# Homo sapiens COL4A2, Collagen alpha-2(IV) chain (entries 1 to 248 of 744)

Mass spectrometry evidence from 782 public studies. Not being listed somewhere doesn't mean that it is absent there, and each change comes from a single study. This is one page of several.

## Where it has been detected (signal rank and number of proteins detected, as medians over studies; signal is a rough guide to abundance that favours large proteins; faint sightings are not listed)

  lens capsule [#2 of 680 (2 studies, 1 to 2)]
  intracranial artery [#8 of 420 (1 study)]
  anterior lens capsule [#31 of 5500 (1 study)]
  oral squamous cell carcinoma [#30 of 4600 (1 study)]
  thoracic aorta [#43 of 6800 (1 study)]
  kidney tubules [#44 of 5000 (1 study)]
  breast lobules [#27 of 900 (1 study)]
  glomerulus [#39 of 1600 (6 studies, 13 to 60)]
  glomeruli [#30 of 790 (5 studies, 22 to 70)]
  cerebral arteries [#23 of 430 (1 study)]
  kidney tubulointerstitium [#95 of 6800 (1 study)]
  subcutaneous adipose tissue [#73 of 3900 (3 studies, 68 to 210)]
  coronary artery [#38 of 880 (1 study)]
  arterial media [#34 of 670 (1 study)]
  lentoid bodies [#130 of 8700 (1 study)]
  tubulointerstitium [#56 of 1300 (1 study)]
  cardiac organoids [#120 of 5200 (2 studies, 74 to 160)]
  lung fibroblasts on scaffold [#39 of 390 (1 study)]
  decidua [#86 of 1900 (1 study)]
  exocrine pancreas parenchyma [#99 of 2500 (1 study)]
  spleen [#120 of 3200 (1 study)]
  alveoli [#77 of 1400 (1 study)]
  temporal artery [#130 of 4200 (1 study)]
  iris [#110 of 2800 (1 study)]
  iPSC-derived endothelial cells [#170 of 6700 (1 study)]
  trigeminal ganglion [#100 of 2300 (1 study)]
  olfactory mucosa [#140 of 3300 (1 study)]
  endothelial colony forming cells [#230 of 8300 (1 study)]
  exocrine pancreas [#210 of 6700 (1 study)]
  medulloblastoma tumor [#240 of 8300 (1 study)]
  blood outgrowth endothelial cells [#240 of 8300 (1 study)]
  craniopharyngioma [#160 of 3600 (1 study)]
  appendix [#130 of 2000 (1 study)]
  alveolar type 2 epithelial cells [#150 of 2600 (1 study)]
  epiretinal membrane [#100 of 1200 (1 study)]
  epithelium overlying fibroblastic foci [#150 of 2500 (1 study)]
  mammary gland [#95 of 950 (1 study)]
  occipital artery [#210 of 4200 (1 study)]
  inner limiting membrane [#86 of 670 (1 study)]
  metastatic pancreatic ductal adenocarcinoma tumor [#300 of 7000 (1 study)]
  dermis [#150 of 1800 (2 studies, 110 to 190)]
  sural nerve [#110 of 920 (1 study)]
  femoral artery [#220 of 3600 (1 study)]
  pancreatic stroma [#160 of 2000 (1 study)]
  pancreatic tumor stroma [#170 of 1900 (1 study)]
  right atrial appendage [#240 of 3900 (1 study)]
  left atrial appendage [#180 of 2200 (1 study)]
  heart [#210 of 2800 (5 studies, 90 to 420)]
  urinary bladder [#220 of 3100 (2 studies, 130 to 320)]
  myocardium [#210 of 2800 (1 study)]
  pancreatic tumor [#290 of 5100 (4 studies, 42 to 1700)]
  proximal tubular epithelial cells [#340 of 6400 (1 study)]
  palmar fascia [#56 of 160 (1 study)]
  fibroblastic foci [#200 of 2000 (2 studies, 70 to 330)]
  kidney cortex [#310 of 4600 (2 studies, 200 to 410)]
  liver endothelial cells [#420 of 8400 (1 study)]
  ovarian carcinoma [#310 of 4400 (1 study)]
  kidney [#240 of 2700 (10 studies, middle half 140 to 600)]
  tumor [#370 of 6200 (1 study)]
  medulloblastoma [#420 of 7700 (2 studies, 230 to 610)]
  synovial membrane [#410 of 7000 (1 study)]
  liver metastasis [#420 of 7000 (1 study)]
  brain capillary [#100 of 390 (1 study)]
  lung adenocarcinoma [#360 of 4800 (2 studies, 230 to 490)]
  visceral adipose tissue [#250 of 2400 (2 studies, 71 to 430)]
  cardiac endothelial cells [#500 of 8400 (1 study)]
  peripheral nerve [#120 of 450 (1 study)]
  thyroid gland [#350 of 4000 (3 studies, 48 to 540)]
  lung alveoli [#240 of 1700 (1 study)]
  skeletal muscle fibers [#270 of 2200 (5 studies, 180 to 1100)]
  adrenal gland [#460 of 6300 (3 studies, 64 to 540)]
  gastric tumor stroma [#230 of 1500 (1 study)]
  substantia nigra [#430 of 5000 (2 studies, 320 to 530)]
  carotid artery [#220 of 1300 (2 studies, 130 to 310)]
  skin dermal-epidermal junction [#190 of 920 (1 study)]
  cardiac microtissue [#360 of 3300 (1 study)]
  type 2 skeletal muscle fibers [#280 of 1900 (1 study)]
  renal proximal tubular epithelial cells (Homo sapiens with BK polyomavirus) [#600 of 7500 (1 study)]
  testis [#320 of 2000 (1 study)]
  renal proximal tubular epithelial cells [#630 of 7500 (1 study)]
  colorectal tumor [#460 of 4000 (5 studies, 180 to 1700)]
  type 1 skeletal muscle fibers [#320 of 1900 (1 study)]
  breast [#350 of 2300 (6 studies, 76 to 570)]
  lens [#220 of 880 (2 studies, 61 to 390)]
  pancreatic neuroendocrine neoplasm [#640 of 7000 (1 study)]
  lung endothelial cells [#720 of 8500 (1 study)]
  umbilical artery [#180 of 500 (1 study)]
  kidney organoids [#490 of 3800 (2 studies, 350 to 620)]
  aortic valve [#500 of 3800 (1 study)]
  vestibular schwannoma [#190 of 530 (1 study)]
  high-grade glioma [#480 of 3500 (2 studies, 280 to 680)]
  left ventricle [#590 of 5000 (5 studies, 260 to 2200)]
  chorionic villi [#280 of 1100 (2 studies, 47 to 520)]
  skull bone marrow [#550 of 4300 (1 study)]
  interventricular septum [#630 of 5400 (1 study)]
  glioblastoma [#410 of 2300 (5 studies, 260 to 1500)]
  lung tumor [#600 of 4700 (5 studies, 470 to 1800)]
  metastatic tumor [#400 of 2100 (1 study)]
  carotid atherosclerotic plaque [#480 of 3000 (2 studies, 140 to 820)]
  prostate cancer organoids [#750 of 7100 (1 study)]
  colorectal adenoma [#650 of 5200 (2 studies, 550 to 740)]
  outer annulus fibrosus [#360 of 1500 (1 study)]
  paraganglioma [#540 of 3500 (1 study)]
  nasal mucosa [#460 of 2400 (2 studies, 250 to 660)]
  motor cortex [#520 of 3000 (1 study)]
  kidney tubular epithelial cells [#940 of 9200 (1 study)]
  pancreatic tumor epithelium [#550 of 3200 (1 study)]
  brain endothelial cells [#910 of 8500 (1 study)]
  hepatic stellate cells [#790 of 6400 (1 study)]
  skeletal muscle [#470 of 2200 (15 studies, middle half 400 to 720)]
  colon [#670 of 4300 (9 studies, middle half 400 to 880)]
  brainstem [#650 of 4000 (1 study)]
  lung [#570 of 3100 (11 studies, middle half 100 to 1600)]
  amniotic fluid cells [#430 of 1800 (3 studies, 180 to 1300)]
  Burkitt lymphoma tumor [#740 of 4900 (1 study)]
  cultured adipocytes [#840 of 6000 (1 study)]
  peritoneum [#200 of 320 (1 study)]
  pancreatic islets [#860 of 5800 (2 studies, 120 to 1600)]
  head and neck squamous cell carcinoma tumor [#1100 of 9200 (1 study)]
  meninges [#600 of 2800 (2 studies, 68 to 1100)]
  melanoma [#980 of 7300 (3 studies, 840 to 3100)]
  induced hepatocytes [#900 of 5900 (1 study)]
  midbrain organoids [#790 of 4400 (2 studies, 670 to 920)]
  mature scar [#460 of 1400 (1 study)]
  kidney endothelial cells [#1100 of 8500 (1 study)]
  small airway [#630 of 2600 (1 study)]
  RCC4 cells [#990 of 6300 (1 study)]
  placental villi (Homo sapiens with Zika virus) [#710 of 3200 (1 study)]
  retinal pigment epithelium [#1100 of 7100 (1 study)]
  urine [#420 of 1100 (11 studies, middle half 360 to 470)]
  uterosacral ligament [#370 of 870 (1 study)]
  retina [#810 of 4100 (2 studies, 110 to 1500)]
  tonsil [#910 of 5000 (1 study)]
  bone marrow-derived mesenchymal stromal cells [#330 of 650 (1 study)]
  iPSC-derived skeletal muscle cells [#440 of 1200 (1 study)]
  colon submucosa/wall [#710 of 3000 (1 study)]
  MRC-5 cells [#780 of 3600 (2 studies, 240 to 1300)]
  placental villi [#750 of 3200 (1 study)]
  vertebral bone marrow [#370 of 760 (1 study)]
  premotor cortex [#810 of 3700 (1 study)]
  cerebral cortex [#920 of 4600 (4 studies, 640 to 1400)]
  astrocytes (Homo sapiens with Human immunodeficiency virus 1 with Severe acute respiratory syndrome coronavirus 2) [#1000 of 5600 (1 study)]
  skin [#760 of 3200 (10 studies, middle half 400 to 1100)]
  skull [#890 of 4200 (2 studies, 180 to 1600)]
  transplanted colon organoids [#950 of 4700 (1 study)]
  cerebral organoids [#1100 of 6800 (4 studies, 920 to 2900)]
  liver sinusoidal endothelial cells [#1200 of 6800 (1 study)]
  follicular fluid [#440 of 980 (1 study)]
  epidermis [#720 of 2600 (1 study)]
  ovary [#850 of 3600 (2 studies, 510 to 1200)]
  astrocytes (Homo sapiens with Severe acute respiratory syndrome coronavirus 2) [#1100 of 5600 (1 study)]
  olfactory bulb [#780 of 3000 (2 studies, 290 to 1300)]
  left ventricle myocardium [#760 of 2700 (2 studies, 87 to 1400)]
  proximal colon [#570 of 1600 (1 study)]
  terminal ileum [#570 of 1500 (1 study)]
  bile duct [#770 of 2800 (2 studies, 150 to 1400)]
  3D bone model [#850 of 3300 (1 study)]
  LPS141 cells [#1200 of 6600 (1 study)]
  white matter [#830 of 3100 (4 studies, 650 to 1300)]
  distal colon [#590 of 1600 (1 study)]
  perirhinal cortex [#1000 of 4900 (1 study)]
  iPSC-derived myoblasts [#1100 of 5700 (1 study)]
  seminal vesicle [#660 of 1800 (1 study)]
  prostate [#780 of 2500 (5 studies, 150 to 1400)]
  ascending colon [#730 of 2300 (1 study)]
  pancreas [#790 of 2600 (7 studies, 29 to 1400)]
  sonicate fluid [#820 of 2700 (1 study)]
  mitral valve [#680 of 1900 (2 studies, 130 to 1200)]
  amnion [#720 of 2100 (1 study)]
  dermal lymphatic endothelial cells [#1100 of 4600 (1 study)]
  aortic endothelial cells [#1200 of 6100 (2 studies, 840 to 1600)]
  brain [#1100 of 5100 (3 studies, 430 to 2800)]
  esophagus [#1100 of 4600 (4 studies, 510 to 1700)]
  IGROV1 cells [#1100 of 5200 (1 study)]
  temporal cortex [#1100 of 4800 (2 studies)]
  breast tumor [#910 of 3200 (7 studies, 380 to 3000)]
  ARPE-19 cells [#1300 of 6600 (2 studies, 1100 to 1600)]
  HUVEC [#1300 of 6000 (7 studies, 680 to 2300)]
  abdominal aorta [#400 of 600 (1 study)]
  CA1 region of hippocampus [#1200 of 5300 (1 study)]
  endothelial cells [#1100 of 4300 (1 study)]
  RMG-1 cells [#840 of 2500 (1 study)]
  iPSC-derived astrocytes [#1400 of 6800 (4 studies, 720 to 2000)]
  aortic smooth muscle cells [#1200 of 5300 (1 study)]
  entorhinal cortex [#1200 of 4800 (1 study)]
  meningioma [#560 of 1100 (1 study)]
  ovarian tumor [#1500 of 7300 (3 studies, 720 to 2600)]
  MRC-5 cells (Homo sapiens with Simian adenovirus Y25 with Severe acute respiratory syndrome coronavirus 2) [#1300 of 5900 (1 study)]
  ileum [#1000 of 3500 (1 study)]
  articular cartilage [#1100 of 3800 (2 studies, 180 to 2000)]
  oral squamous cell carcinoma tissue [#730 of 1700 (1 study)]
  hESC-derived organoids [#1500 of 7200 (1 study)]
  lung airway cells [#680 of 1500 (1 study)]
  adrenal medulla [#880 of 2400 (1 study)]
  RPTEC/TERT1 cells [#1000 of 3300 (2 studies, 860 to 1200)]
  choroid plexus organoids [#1400 of 6300 (1 study)]
  granulosa cells [#1100 of 4000 (4 studies, 740 to 1300)]
  fibroblasts (Homo sapiens with Murine respirovirus) [#1600 of 7300 (1 study)]
  heart left ventricle [#1000 of 3100 (5 studies, 360 to 2600)]
  placenta barrier model [#1600 of 7000 (1 study)]
  JHOC-5 cells [#1600 of 6900 (2 studies, 1300 to 1900)]
  dentate gyrus [#1400 of 4900 (1 study)]
  enteroids [#1600 of 6300 (1 study)]
  prefrontal cortex [#1400 of 5000 (2 studies, 760 to 2000)]
  duodenum [#720 of 1300 (2 studies, 470 to 970)]
  placenta [#880 of 2000 (2 studies, 230 to 1500)]
  coronary artery endothelial cells [#1200 of 3900 (4 studies, 650 to 1500)]
  intestine [#1000 of 2600 (1 study)]
  thyroid [#890 of 1900 (3 studies, 450 to 1300)]
  A-498 cells [#1800 of 7400 (1 study)]
  H226 cells [#1200 of 3100 (1 study)]
  cerebellum [#1300 of 3700 (3 studies, 1100 to 1300)]
  cerebrospinal fluid [#730 of 1200 (8 studies, middle half 560 to 790)]
  umbilical vein endothelial cells [#1600 of 5600 (4 studies, 840 to 2700)]
  fibroblasts [#1900 of 7300 (3 studies, 1600 to 3300)]
  iPSC-derived cardiomyocytes [#1700 of 6000 (7 studies, 540 to 3500)]
  infrarenal aorta [#1100 of 2300 (1 study)]
  patient-derived tumoroids [#1800 of 6600 (1 study)]
  colon mucosa [#1300 of 3300 (3 studies, 900 to 1700)]
  liver [#1500 of 4700 (17 studies, middle half 1300 to 1800)]
  fibroblasts (Homo sapiens with Human betaherpesvirus 5) [#1900 of 6900 (1 study)]
  iPSC-derived cardioids [#1500 of 4600 (1 study)]
  astrocytes [#1600 of 4800 (2 studies, 930 to 2200)]
  cardiac fibroblasts [#1300 of 3200 (2 studies, 1000 to 1500)]
  trophoblast stem cells [#1600 of 5200 (2 studies, 1600 to 1700)]
  hippocampus [#1500 of 4200 (3 studies, 470 to 2200)]
  gastric tumor tissue immune cells [#920 of 1600 (1 study)]
  adipocytes [#1400 of 3700 (2 studies, 740 to 2100)]
  SK-OV-3 cells [#1600 of 4800 (3 studies, 1600 to 2900)]
  colon goblet cells [#1900 of 6800 (1 study)]
  melanoma tumor [#1200 of 2700 (1 study)]
  anus [#1200 of 2600 (1 study)]
  colorectal cancer organoid cells [#1600 of 4700 (2 studies, 1200 to 2000)]
  A375R cells [#1800 of 5600 (1 study)]
  internal thoracic artery endothelial cells [#1300 of 3000 (1 study)]
  liver spheroids [#1900 of 5900 (1 study)]
  neuroepithelial stem cells [#1400 of 3200 (1 study)]
  rectal cancer [#1600 of 4000 (1 study)]
  honeycomb cyst airway [#1500 of 3500 (1 study)]
  valve interstitial cells [#2100 of 7600 (1 study)]
  drain fluid [#890 of 1300 (1 study)]
  soleus muscle [#1700 of 4700 (2 studies, 620 to 2800)]
  thrombus [#1200 of 2300 (1 study)]
  blood serum [#920 of 1300 (1 study)]
  Huh7 cells (Homo sapiens with Dengue virus) [#1100 of 1800 (1 study)]
  epidermis of skin equivalent [#1500 of 3700 (1 study)]
  pericytes (Homo sapiens with Severe acute respiratory syndrome coronavirus 2) [#2100 of 6500 (1 study)]
  hTERT RPE-1 cells [#2200 of 7100 (3 studies, 1900 to 4400)]